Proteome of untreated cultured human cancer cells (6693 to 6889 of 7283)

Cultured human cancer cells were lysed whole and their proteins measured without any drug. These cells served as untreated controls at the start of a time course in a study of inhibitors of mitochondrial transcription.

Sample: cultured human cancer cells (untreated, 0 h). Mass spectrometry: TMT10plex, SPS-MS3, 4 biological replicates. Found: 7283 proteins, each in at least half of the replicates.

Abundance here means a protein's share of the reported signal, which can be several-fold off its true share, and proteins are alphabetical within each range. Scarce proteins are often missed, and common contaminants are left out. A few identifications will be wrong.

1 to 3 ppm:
ABRACL (Costars family protein ABRACL); ACOT11 (Acyl-coenzyme A thioesterase 11); ADAT3 (Probable inactive tRNA-specific adenosine deaminase-like protein 3); ANK1 (Ankyrin-1); ANKRD45 (Ankyrin repeat domain-containing protein 45); AP5B1 (AP-5 complex subunit beta-1); APOBEC3F (DNA dC->dU-editing enzyme APOBEC-3F); ARPP21 (cAMP-regulated phosphoprotein 21); ASDURF (ASNSD1 upstream open reading frame protein); ASRGL1 (Isoaspartyl peptidase/L-asparaginase); ASXL1 (Polycomb group protein ASXL1); ATAT1 (Alpha-tubulin N-acetyltransferase 1); ATF1 (Cyclic AMP-dependent transcription factor ATF-1); ATP11B (Phospholipid-transporting ATPase IF); ATP8B2 (Phospholipid-transporting ATPase ID); ATP9B (Probable phospholipid-transporting ATPase IIB); B9D1 (B9 domain-containing protein 1); BBS2 (BBSome complex member BBS2).
BBS4 (BBSome complex member BBS4); BCL7A (B-cell CLL/lymphoma 7 protein family member A); BCL7C (B-cell CLL/lymphoma 7 protein family member C); BRWD3 (Bromodomain and WD repeat-containing protein 3); C14orf119 (Uncharacterized protein C14orf119); CAB39L (Calcium-binding protein 39-like); CCDC186 (Coiled-coil domain-containing protein 186); CD248 (Endosialin); CDC25A (M-phase inducer phosphatase 1); CDKN1B (Cyclin-dependent kinase inhibitor 1B); CEP44 (Centrosomal protein of 44 kDa); CHKB (Choline/ethanolamine kinase); CHSY1 (Chondroitin sulfate synthase 1); CMIP (C-Maf-inducing protein); CNTRL (Centriolin); COL18A1 (Collagen alpha-1(XVIII) chain); COX7A2 (Cytochrome c oxidase subunit 7A2, mitochondrial); CRCP (DNA-directed RNA polymerase III subunit RPC9).
DDX12P (Putative ATP-dependent DNA helicase DDX12); DENND4A (C-myc promoter-binding protein); DENND4B (DENN domain-containing protein 4B); DFFB (DNA fragmentation factor subunit beta); DGKQ (Diacylglycerol kinase theta); DHRS13 (Dehydrogenase/reductase SDR family member 13); DIP2C (Disco-interacting protein 2 homolog C); DNAJB6 (DnaJ homolog subfamily B member 6); DNAJC14 (DnaJ homolog subfamily C member 14); DTNB (Dystrobrevin); DYRK1B (Dual specificity tyrosine-phosphorylation-regulated kinase 1B); EBAG9 (Receptor-binding cancer antigen expressed on SiSo cells); ECM1 (Extracellular matrix protein 1); EFR3B (Protein EFR3 homolog B); EIF2AK1 (Eukaryotic translation initiation factor 2-alpha kinase 1); EIF4EBP1 (Eukaryotic translation initiation factor 4E-binding protein 1); ELK1 (ETS domain-containing protein Elk-1); EMILIN1 (EMILIN-1).
EPHA3 (Ephrin type-A receptor 3); EPOP (Elongin BC and Polycomb repressive complex 2-associated protein); ERCC8 (DNA excision repair protein ERCC-8); ESPN (Espin); FBXW8 (F-box/WD repeat-containing protein 8); FIBIN (Fin bud initiation factor homolog); FOXN2 (Forkhead box protein N2); FOXRED2 (FAD-dependent oxidoreductase domain-containing protein 2); FRMD6 (FERM domain-containing protein 6); FUCA1 (Tissue alpha-L-fucosidase); FZD7 (Frizzled-7); FZR1 (Fizzy-related protein homolog); GATM (Glycine amidinotransferase, mitochondrial); GCHFR (GTP cyclohydrolase 1 feedback regulatory protein); GLIPR2 (Golgi-associated plant pathogenesis-related protein 1); GPC3 (Glypican-3); GSTA4 (Glutathione S-transferase A4); HMGXB3 (HMG domain-containing protein 3).
HSD17B7 (3-keto-steroid reductase/17-beta-hydroxysteroid dehydrogenase 7); HSF2 (Heat shock factor protein 2); ICA1L (Islet cell autoantigen 1-like protein); ILRUN (Protein ILRUN); INO80D (INO80 complex subunit D); INPP5A (Inositol polyphosphate-5-phosphatase A); IQCE (IQ domain-containing protein E); ITGA8 (Integrin alpha-8); KCTD1 (BTB/POZ domain-containing protein KCTD1); KIF26B (Kinesin-like protein KIF26B); KLHL36 (Kelch-like protein 36); L3MBTL4 (Lethal(3)malignant brain tumor-like protein 4); LIN52 (Protein lin-52 homolog); LMBRD2 (G-protein coupled receptor-associated protein LMBRD2); LNPEP (Leucyl-cystinyl aminopeptidase); LNPK (Endoplasmic reticulum junction formation protein lunapark); LOXL2 (Lysyl oxidase homolog 2); LPIN2 (Phosphatidate phosphatase LPIN2).
LRRC1 (Leucine-rich repeat-containing protein 1); LYRM9 (LYR motif-containing protein 9); LYSMD2 (LysM and putative peptidoglycan-binding domain-containing protein 2); MAF1 (Repressor of RNA polymerase III transcription MAF1 homolog); MAGI3 (Membrane-associated guanylate kinase, WW and PDZ domain-containing protein 3); MANBA (Beta-mannosidase); MAOA (Amine oxidase [flavin-containing] A); MAP3K4 (Mitogen-activated protein kinase kinase kinase 4); MEIOB (Meiosis-specific with OB domain-containing protein); MEST (Mesoderm-specific transcript homolog protein); MGAT5 (Alpha-1,6-mannosylglycoprotein 6-beta-N-acetylglucosaminyltransferase A); MIGA1 (Mitoguardin 1); MPND (MPN domain-containing protein); MRPS21 (Small ribosomal subunit protein bS21m); MSANTD7 (Myb/SANT-like DNA-binding domain-containing protein 7); MSX1 (Homeobox protein MSX-1); MT1X/MT2A/MT1G/… (Metallothionein-1X); MTRF1 (Peptide chain release factor 1, mitochondrial).
NLRX1 (NLR family member X1); NOL3 (Nucleolar protein 3); NOMO2/NOMO3 (BOS complex subunit NOMO2); NRGN (Neurogranin); OSBPL7 (Oxysterol-binding protein-related protein 7); OSTM1 (Osteopetrosis-associated transmembrane protein 1); PANX1 (Pannexin-1); PBX1 (Pre-B-cell leukemia transcription factor 1); PIP4K2A (Phosphatidylinositol 5-phosphate 4-kinase type-2 alpha); PJA1 (E3 ubiquitin-protein ligase Praja-1); PLEKHF2 (Pleckstrin homology domain-containing family F member 2); PLTP (Phospholipid transfer protein); PNPLA2 (Patatin-like phospholipase domain-containing protein 2); PRAME (Melanoma antigen preferentially expressed in tumors); PROSER1 (Proline and serine-rich protein 1); PTTG1 (Securin); PYROXD1 (Pyridine nucleotide-disulfide oxidoreductase domain-containing protein 1); RAB24 (Ras-related protein Rab-24).
RAB32 (Ras-related protein Rab-32); RAB9A (Ras-related protein Rab-9A); RANBP6 (Ran-binding protein 6); REX1BD (Required for excision 1-B domain-containing protein); RIOK3 (Serine/threonine-protein kinase RIO3); RNF115 (E3 ubiquitin-protein ligase RNF115); RNF14 (E3 ubiquitin-protein ligase RNF14); ROBO3 (Roundabout homolog 3); RUSC1 (AP-4 complex accessory subunit RUSC1); SCRN3 (Secernin-3); SELENON (Selenoprotein N); SENP8 (Sentrin-specific protease 8); SETD1B (Histone-lysine N-methyltransferase SETD1B); SKIDA1 (SKI/DACH domain-containing protein 1); SLC38A2 (Sodium-coupled neutral amino acid symporter 2); SLC39A7 (Zinc transporter SLC39A7); SLC9A1 (Sodium/hydrogen exchanger 1); SLC9A6 (Sodium/hydrogen exchanger).
SLIT2 (Slit homolog 2 protein); SMYD2 (N-lysine methyltransferase SMYD2); SMYD4 (Protein-lysine N-methyltransferase SMYD4); SNRNP48 (U11/U12 small nuclear ribonucleoprotein 48 kDa protein); SNX24 (Sorting nexin-24); SNX7 (Sorting nexin-7); SORT1 (Sortilin); SQLE (Squalene monooxygenase); STIL (SCL-interrupting locus protein); SYNJ1 (Synaptojanin-1); TADA1 (Transcriptional adapter 1); TAP1 (Antigen peptide transporter 1); TBPL1 (TATA box-binding protein-like 1); TCEANC2 (Transcription elongation factor A N-terminal and central domain-containing protein 2); TCHP (Trichoplein keratin filament-binding protein); TCTN2 (Tectonic-2); TET1 (Methylcytosine dioxygenase TET1); THADA (tRNA (32-2'-O)-methyltransferase regulator THADA).
THUMPD2 (U6 snRNA (guanine-N(2))-methyltransferase THUMPD2); TMCO6 (Transmembrane and coiled-coil domain-containing protein 6); TMEM126B (Complex I assembly factor TMEM126B, mitochondrial); TMEM143 (Transmembrane protein 143); TMEM168 (Transmembrane protein 168); TMEM65 (Transmembrane protein 65); TMSB15B/TMSB15A (Thymosin beta-15B); TOM1L1 (TOM1-like protein 1); TOMM20 (Mitochondrial import receptor subunit TOM20 homolog); TRIM44 (Tripartite motif-containing protein 44); TRPM7 (Transient receptor potential cation channel subfamily M member 7); TTPAL (Alpha-tocopherol transfer protein-like); TUBB4A (Tubulin beta-4A chain); TUBB8 (Tubulin beta-8 chain); TWNK (Twinkle mtDNA helicase); UBTD1 (Ubiquitin domain-containing protein 1); UEVLD (Ubiquitin-conjugating enzyme E2 variant 3); USP42 (Ubiquitin carboxyl-terminal hydrolase 42).
VAMP3 (Vesicle-associated membrane protein 3); WDR4 (tRNA (guanine-N(7)-)-methyltransferase non-catalytic subunit WDR4); WDR41 (WD repeat-containing protein 41); XPA (DNA repair protein complementing XP-A cells); XPO6 (Exportin-6); YIF1A (Protein YIF1A); YIPF3 (Protein YIPF3); ZCCHC4 (rRNA N(6)-adenosine-methyltransferase ZCCHC4); ZDHHC2 (Palmitoyltransferase ZDHHC2); ZDHHC21 (Palmitoyltransferase ZDHHC21); ZNF124 (Zinc finger protein 124); ZNF597 (Zinc finger protein 597); ZNF764 (Zinc finger protein 764); ZNRF2 (E3 ubiquitin-protein ligase ZNRF2); ZRANB3 (DNA annealing helicase and endonuclease ZRANB3); ZSCAN2 (Zinc finger and SCAN domain-containing protein 2); ZSCAN25 (Zinc finger and SCAN domain-containing protein 25).